## Rattus norvegicus Heat shock protein 75 kDa, mitochondrial (Trap1)

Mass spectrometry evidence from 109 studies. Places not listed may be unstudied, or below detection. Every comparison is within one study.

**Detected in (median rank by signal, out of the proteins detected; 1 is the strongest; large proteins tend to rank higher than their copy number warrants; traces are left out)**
  spermatocytes  #50 of 4300 (1 study)
  Sertoli cells  #62 of 4400 (1 study)
  spermatids  #90 of 4200 (1 study)
  INS-1E cells  #130 of 6300 (2 studies, 69 to 200)
  R28 cells  #150 of 4200 (1 study)
  heart primordium  #200 of 7200 (1 study)
  primitive heart tube  #210 of 7100 (1 study)
  testis  #180 of 3000 (4 studies, 56 to 850)
  NR8383 cells  #210 of 3700 (2 studies, 120 to 300)
  submandibular gland  #240 of 4700 (1 study)
  muscle  #140 of 1400 (1 study)
  cerebellum molecular layer  #270 of 5100 (1 study)
  kidney  #210 of 2900 (5 studies, 56 to 800)
  cerebellar white matter  #280 of 4900 (1 study)
  INS-1 cells  #300 of 5000 (1 study)
  spinal cord  #340 of 5500 (4 studies, 69 to 1200)
  cultured neuronal cells  #360 of 6300 (1 study)
  left ventricle  #350 of 5400 (1 study)
  INS-1 832/13 cells  #270 of 3200 (1 study)
  frontal cortex  #380 of 5800 (2 studies, 170 to 580)
  neurointermediate lobe of pituitary  #450 of 7400 (2 studies, 370 to 530)
  liver  #330 of 3000 (14 studies, middle half 160 to 430)
  cardiomyocyte-neuron co-culture  #300 of 2500 (1 study)
  left atrium  #460 of 5600 (1 study)
  bone marrow mesenchymal stromal cells  #530 of 7300 (1 study)
  cardiomyocytes  #380 of 3500 (4 studies, 180 to 990)
  right atrium  #500 of 5700 (1 study)
  right ventricle  #380 of 3200 (2 studies, 360 to 400)
  oligodendrocyte precursor cells  #390 of 3400 (1 study)
  atrial cardiomyocytes  #460 of 4400 (1 study)
  medial prefrontal cortex  #470 of 4500 (1 study)
  brain  #390 of 3000 (8 studies, middle half 230 to 740)
  C6 cells  #260 of 1300 (1 study)
  spleen  #380 of 2600 (1 study)
  heart ventricle  #350 of 2100 (1 study)
  heart left ventricle  #450 of 3300 (4 studies, 280 to 490)
  kidney tubules  #610 of 5900 (1 study)
  NR8383 macrophages  #310 of 1300 (1 study)
  glomerulus  #720 of 6200 (1 study)
  heart  #430 of 2100 (14 studies, middle half 280 to 510)
  liver microtissues  #290 of 880 (1 study)
  medial amygdala  #700 of 4500 (1 study)
  astrocytes  #630 of 3700 (1 study)
  RCS cells  #620 of 3400 (1 study)
  cortical neurons  #620 of 3300 (2 studies, 610 to 630)
  prostate  #680 of 3900 (1 study)
  nucleus accumbens  #870 of 5900 (2 studies, 560 to 1200)
  thymus  #790 of 3800 (1 study)
  cardiac fibroblasts  #690 of 2800 (1 study)
  hippocampus  #850 of 4200 (10 studies, middle half 740 to 1000)
  primary hepatocytes  #670 of 2200 (1 study)
  neocortex  #830 of 3300 (1 study)
  ovary  #720 of 2400 (1 study)
  cerebral cortex  #990 of 3900 (1 study)
  skeletal muscle  #820 of 2600 (2 studies, 310 to 1300)
  colon  #790 of 1800 (1 study)
  trigeminal ganglion  #1300 of 4800 (1 study)
  spinal dorsal horn  #790 of 1700 (1 study)
  lung  #1500 of 5100 (3 studies, 450 to 1600)
  lateral septum  #1300 of 3800 (1 study)
  visual cortex  #1000 of 1900 (1 study)
  PC12 cells  #1400 of 3700 (2 studies, 1200 to 1700)

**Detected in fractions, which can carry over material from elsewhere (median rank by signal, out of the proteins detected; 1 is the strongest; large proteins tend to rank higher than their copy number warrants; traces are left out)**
  INS-1E cells, membranes  #23 of 9300 (1 study)
  INS-1E cells, cytoplasm  #68 of 6800 (1 study)
  cardiomyocytes, membranes and myofilaments  #92 of 1500 (1 study)
  cultured neurons, membranes  #200 of 2300 (1 study)
  kidney, mitochondria  #120 of 810 (1 study)
  frontal cortex, synaptosomes  #370 of 6700 (1 study)
  INS-1E cells, nucleus  #520 of 9300 (1 study)
  right ventricle, mitochondria  #290 of 2500 (1 study)
  prefrontal cortex, cytosol  #260 of 1200 (2 studies)
  hippocampus, synaptoneurosomes  #480 of 3800 (1 study)
  hippocampus, synaptosomes  #370 of 2100 (1 study)
  liver, microsomes  #700 of 5400 (1 study)
  L6 myoblasts, membranes  #800 of 6200 (1 study)
  prefrontal cortex, synaptosomes  #440 of 1800 (1 study)

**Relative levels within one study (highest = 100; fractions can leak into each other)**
  left ventricle 100, right ventricle 82, left atrium 55, right atrium 47
  liver 100, kidney 76, heart 63, brain 52, down to lung 19
  kidney 100, testis 72, skeletal muscle 37, lung 30
  fractions of INS-1E cells: membranes 100, cytoplasm 95, whole 56, nucleus 18

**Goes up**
  Rbm20 knockout vs wild type — ventricular heart tissue of 3-week-old rats — 1.6x (n=8)

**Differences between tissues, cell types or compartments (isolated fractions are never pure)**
  brain vs liver — Rattus norvegicus — 1.5x lower (n=3)
  cardiac fibroblasts vs cardiomyocytes — Rattus norvegicus — 1.8x lower (n=3)
  defect callus with scaffold vs contralateral bone, diabetic rats, 21 days — femoral bone tissue of rats — 1.4x lower (n=4)
  nucleus vs total lysate — Rattus norvegicus INS-1E cells — 3.3x lower (n=3)
  kidney vs lung — Rattus norvegicus — 4.5x higher (n=8, technical repeats)
  left atrium vs left ventricle — heart tissue of rats — 1.8x lower (n=3)
  lung vs kidney — Rattus norvegicus — 3.6x lower (n=4)
  skeletal muscle vs liver, both fresh frozen — Rattus norvegicus — 2x lower (n=4)
  right atrium vs right ventricle — heart tissue of rats — 1.7x lower (n=3)
  leg muscle vs kidney — Rattus norvegicus — 2.4x lower (n=4)